# Rattus norvegicus Unk (Unk zinc finger) [D3ZV40]

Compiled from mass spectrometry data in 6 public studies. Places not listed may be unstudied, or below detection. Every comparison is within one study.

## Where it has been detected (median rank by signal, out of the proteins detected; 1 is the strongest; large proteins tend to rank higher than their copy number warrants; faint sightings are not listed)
oligodendrocyte precursor cells  #1900 of 3400 (1 study)
Sertoli cells  #2900 of 4400 (1 study)
cultured neuronal cells  #4100 of 6300 (1 study)
neurointermediate lobe of pituitary  #4900 of 7800 (1 study)
INS-1E cells  #5600 of 10000 (1 study)

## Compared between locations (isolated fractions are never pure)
Rattus norvegicus INS-1E cells; cytoplasm vs total lysate: 1.6x lower (n=3)

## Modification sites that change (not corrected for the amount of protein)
S378 phosphorylation (D3ZV40): differentiated rat L6 myotubes; aripiprazole vs untreated: 1.5x lower (n=4)
S384 phosphorylation (D3ZV40): differentiated rat L6 myotubes; aripiprazole vs untreated: 1.6x lower (n=4)